TG 18:3_40:6

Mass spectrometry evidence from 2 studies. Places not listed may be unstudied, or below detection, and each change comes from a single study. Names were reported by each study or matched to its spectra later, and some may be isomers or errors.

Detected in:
• liver (Mus musculus); 1 study
• liver tumor (Mus musculus); 1 study

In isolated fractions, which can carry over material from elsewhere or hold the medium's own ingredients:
• SH-SY5Y cells, endolysosomes (Homo sapiens); 1 study

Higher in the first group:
• high fat diet vs control diet, both PBS injected, in liver of adult male C57BL/6N mice: 4.2× (n=4)
• tumor vs adjacent liver, high fat diet with diethylnitrosamine, in hepatocellular carcinoma tumor tissue of adult male C57BL/6N mice vs liver of adult male C57BL/6N mice: 2.5× (n=4)